Protein phosphatase 1B (Ppm1b) in Mus musculus [P36993] (entries 1 to 155 of 310)

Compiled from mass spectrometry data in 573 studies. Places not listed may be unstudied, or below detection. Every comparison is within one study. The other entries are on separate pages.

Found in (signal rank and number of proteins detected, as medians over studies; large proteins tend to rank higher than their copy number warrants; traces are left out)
- sperm — no. 450 of 4200 (3 studies, 240 to 1200)
- bone marrow inflammatory monocytes — no. 610 of 6700 (1 study)
- late 2-cell embryo — no. 590 of 5200 (2 studies, 510 to 670)
- late 1-cell embryo — no. 630 of 5200 (2 studies, 540 to 720)
- large intestine — no. 840 of 7300 (1 study)
- gonadal adipose tissue — no. 800 of 6400 (1 study)
- round spermatids — no. 860 of 6100 (2 studies, 790 to 930)
- reticulocytes — no. 510 of 2000 (1 study)
- 4-cell embryo — no. 720 of 3600 (2 studies, 570 to 880)
- pluripotent stem cells — no. 1000 of 7000 (1 study)
- muscle-tendon junction — no. 720 of 3400 (1 study)
- MII oocytes — no. 900 of 5200 (3 studies, 700 to 960)
- gastrocnemius muscle — no. 700 of 3100 (6 studies, 360 to 1300)
- primary neurons — no. 1200 of 9200 (1 study)
- cancer-associated fibroblasts — no. 970 of 5500 (1 study)
- rectus femoris muscle — no. 690 of 2700 (1 study)
- 8-cell embryo — no. 840 of 3900 (2 studies, 630 to 1100)
- mast cells — no. 1100 of 6600 (1 study)
- pancreatic islets — no. 1100 of 5700 (6 studies, 740 to 2200)
- intestine — no. 1300 of 7600 (3 studies, 1200 to 2200)
- skeletal muscle — no. 830 of 3300 (15 studies, middle half 710 to 1100)
- diaphragm — no. 1100 of 6100 (1 study)
- oocytes — no. 960 of 3700 (3 studies, 960 to 2000)
- neural retina — no. 1300 of 6200 (2 studies, 840 to 1700)
- gastruloids — no. 1200 of 5000 (1 study)
- MH22a cells — no. 1300 of 6300 (1 study)
- soleus muscle — no. 870 of 2700 (7 studies, 350 to 1100)
- nucleus pulposus — no. 1100 of 4300 (1 study)
- morula — no. 1100 of 4300 (2 studies, 790 to 1400)
- testis — no. 1300 of 5500 (8 studies, middle half 910 to 1600)
- lung adenocarcinoma cells — no. 1300 of 5500 (1 study)
- cultured hippocampal neurons — no. 1100 of 4400 (1 study)
- MIN6 cells — no. 1300 of 5600 (2 studies)
- cardiomyocytes — no. 1100 of 3900 (2 studies)
- thoracic aorta — no. 1600 of 7900 (1 study)
- right ventricle — no. 1300 of 4900 (3 studies, 1200 to 2900)
- lung fibroblasts — no. 1500 of 7100 (1 study)
- adipose tissue — no. 1500 of 6500 (1 study)
- nucleus accumbens — no. 1300 of 5400 (1 study)
- left ventricle — no. 1300 of 4800 (5 studies, 1100 to 2600)
- thymus — no. 1700 of 7800 (3 studies, 1600 to 3100)
- primary hepatocytes — no. 1300 of 4900 (2 studies, 770 to 1900)
- left atrium — no. 1400 of 5500 (1 study)
- small intestine — no. 1500 of 6000 (2 studies, 1200 to 1800)
- lens fiber cells — no. 930 of 2300 (1 study)
- bone marrow — no. 1700 of 7600 (2 studies, 800 to 2600)
- retina — no. 1100 of 3100 (15 studies, middle half 920 to 1300)
- lung tumor — no. 1300 of 4400 (1 study)
- astrocytes — no. 1700 of 6800 (2 studies, 1500 to 1800)
- retinal progenitor cells — no. 1400 of 4700 (1 study)
- 2-cell embryo — no. 970 of 2200 (1 study)
- calvarial osteoblasts — no. 1400 of 4800 (1 study)
- neuroblastoma tumor — no. 1900 of 8200 (2 studies, 1500 to 2300)
- heart — no. 1300 of 4100 (27 studies, middle half 1100 to 1700)
- liver — no. 1500 of 4800 (77 studies, middle half 1200 to 1800)
- 1-cell embryo — no. 1100 of 2500 (1 study)
- tenocytes — no. 1700 of 6200 (1 study)
- embryo — no. 1600 of 5400 (2 studies, 1400 to 1800)
- sciatic nerve — no. 1700 of 6400 (5 studies, 1200 to 2700)
- triceps brachii muscle — no. 970 of 2000 (1 study)
- CD4+ T cells — no. 1800 of 6600 (8 studies, middle half 1500 to 2500)
- midbrain — no. 1600 of 5100 (1 study)
- Ba/F3 cells — no. 1600 of 5300 (2 studies, 1200 to 2000)
- paw skin — no. 1800 of 6900 (2 studies, 1700 to 2000)
- heart infarct border zone — no. 1200 of 2900 (1 study)
- posterior presomitic mesoderm — no. 1900 of 7400 (1 study)
- subcutaneous adipose tissue — no. 1800 of 6200 (2 studies, 1500 to 2100)
- heart left ventricle — no. 1300 of 3500 (4 studies, 1100 to 1600)
- cortical neurons (Mus musculus with West Nile virus) — no. 1600 of 4800 (1 study)
- tendon — no. 1400 of 3600 (1 study)
- embryonic cerebral cortex — no. 1800 of 6200 (2 studies, 1400 to 2200)
- type II pneumocytes — no. 940 of 1600 (1 study)
- brown adipose tissue — no. 1600 of 4500 (8 studies, middle half 1400 to 1900)
- tibialis anterior muscle — no. 1100 of 2000 (3 studies, 410 to 1200)
- visceral adipose tissue — no. 1900 of 6300 (2 studies, 1400 to 2400)
- somites — no. 2100 of 7500 (1 study)
- LLC cells — no. 1800 of 5500 (1 study)
- lung neutrophils — no. 1600 of 4200 (1 study)
- head — no. 1900 of 5800 (1 study)
- anterior presomitic mesoderm — no. 2100 of 7500 (1 study)
- Th17 cells — no. 1900 of 6000 (1 study)
- Purkinje cells — no. 1300 of 2600 (1 study)
- embryo head — no. 2100 of 7400 (1 study)
- skin — no. 1800 of 5100 (2 studies, 1300 to 2300)
- B16 cells — no. 1900 of 5600 (1 study)
- oocytes and preimplantation embryos — no. 1300 of 2600 (1 study)
- spermatogonia — no. 2100 of 7300 (1 study)
- subcutaneous white adipose tissue — no. 2000 of 6100 (3 studies, 840 to 2300)
- CGR8 cells — no. 2000 of 6000 (1 study)
- kidney — no. 1900 of 5700 (21 studies, middle half 1600 to 2300)
- spinal cord macrophages — no. 2400 of 8400 (1 study)
- cortical astrocytes — no. 2100 of 6500 (1 study)
- CD8+ T cells — no. 2100 of 6700 (12 studies, middle half 1700 to 2800)
- lung — no. 2000 of 5800 (15 studies, middle half 1800 to 2300)
- corpus callosum — no. 1900 of 5100 (2 studies, 1700 to 2100)
- spleen — no. 2200 of 7000 (10 studies, middle half 1600 to 2500)
- IMG microglial cells — no. 2300 of 7700 (2 studies, 2000 to 2700)
- blastocyst — no. 1800 of 4400 (3 studies, 890 to 1900)
- Th2 cells — no. 2300 of 7200 (2 studies, 1500 to 3000)
- BMA3.1A7 cells — no. 2000 of 5500 (1 study)
- embryonic stem cells — no. 1900 of 5100 (22 studies, middle half 1600 to 2600)
- colon — no. 2400 of 7500 (5 studies, 2200 to 3800)
- cerebellum — no. 1800 of 4500 (10 studies, middle half 1500 to 2200)
- dorsal root ganglion — no. 2400 of 7900 (3 studies, 2200 to 2800)
- muscle — no. 1600 of 3500 (2 studies, 1300 to 2000)
- C2C12 cells — no. 2100 of 6100 (2 studies, 1400 to 2900)
- cortical neurons — no. 2100 of 5800 (6 studies, 890 to 3200)
- ventral tegmental area — no. 1600 of 3200 (1 study)
- lymph node T cells — no. 2300 of 7000 (1 study)
- primary myoblasts — no. 2200 of 6000 (1 study)
- blood basophils — no. 1700 of 3700 (1 study)
- cerebral cortex — no. 2300 of 6300 (11 studies, middle half 1800 to 2700)
- quadriceps muscle — no. 2000 of 4700 (2 studies, 1300 to 2600)
- stomach — no. 2500 of 7700 (3 studies, 1100 to 2600)
- epididymal white adipose tissue — no. 2100 of 5500 (4 studies, 1200 to 2800)
- Neuro-2a cells — no. 2400 of 7200 (2 studies, 2200 to 2700)
- pancreatic epithelial cells — no. 2100 of 5400 (1 study)
- colon (Mus musculus with Citrobacter rodentium) — no. 2000 of 4700 (1 study)
- hepatocytes — no. 2100 of 5300 (4 studies, 530 to 3900)
- pancreatic cancer organoids — no. 2100 of 5100 (1 study)
- activated splenocytes — no. 2100 of 5000 (1 study)
- pericytes — no. 2100 of 5000 (1 study)
- neural progenitor cells — no. 2000 of 4600 (2 studies, 1300 to 2700)
- embryonic fibroblasts — no. 2400 of 6400 (17 studies, middle half 2200 to 2900)
- ovary — no. 2500 of 6900 (2 studies, 2300 to 2700)
- RAW264.7 cells — no. 2300 of 6200 (1 study)
- lens — no. 1600 of 3100 (2 studies, 1300 to 2000)
- kidney abscess (Mus musculus with Staphylococcus aureus) — no. 1400 of 2100 (1 study)
- iKras PDAC cells — no. 2100 of 5100 (1 study)
- E0771 cells — no. 2300 of 6000 (1 study)
- hematopoietic progenitor cells — no. 2500 of 6600 (1 study)
- AML12 cells — no. 1900 of 4100 (3 studies, 1200 to 2200)
- lineage-negative bone marrow cells — no. 1900 of 4000 (1 study)
- prefrontal cortex — no. 2300 of 5600 (4 studies, 2000 to 3400)
- brain — no. 2300 of 5700 (32 studies, middle half 1900 to 2600)
- γδT17 cells — no. 2400 of 6100 (1 study)
- B cells — no. 2500 of 6800 (2 studies, 2000 to 3100)
- B16-F10 cells — no. 2600 of 7400 (1 study)
- bone marrow neutrophils — no. 2000 of 4100 (2 studies, 1500 to 2500)
- glomerulus — no. 2500 of 6300 (3 studies, 1600 to 4700)
- ML-1 cells — no. 2600 of 7000 (1 study)
- microglia — no. 2500 of 6300 (7 studies, 2000 to 4100)
- abscess interface (Mus musculus with Staphylococcus aureus) — no. 1500 of 2200 (1 study)
- muscle stem cells — no. 2400 of 5900 (2 studies, 2300 to 2500)
- aorta — no. 2100 of 4400 (3 studies, 1600 to 2400)
- Paneth cells — no. 2100 of 4600 (1 study)
- Paneth cells (Mus musculus with Salmonella enterica) — no. 2100 of 4600 (1 study)
- NIH-3T3 cells — no. 2200 of 4900 (7 studies, 1700 to 2500)
- marginal zone B cells — no. 2200 of 4900 (1 study)
- splenic marginal zone B cells — no. 2200 of 4900 (1 study)
- naive CD8+ T cells — no. 2200 of 4700 (2 studies, 2100 to 2300)
- hepatoma cells — no. 3000 of 8600 (1 study)
- J774A.1 cells — no. 2500 of 5900 (1 study)
- hippocampal neurons — no. 2900 of 8000 (1 study)
- striatum — no. 2400 of 5700 (7 studies, 1400 to 3700)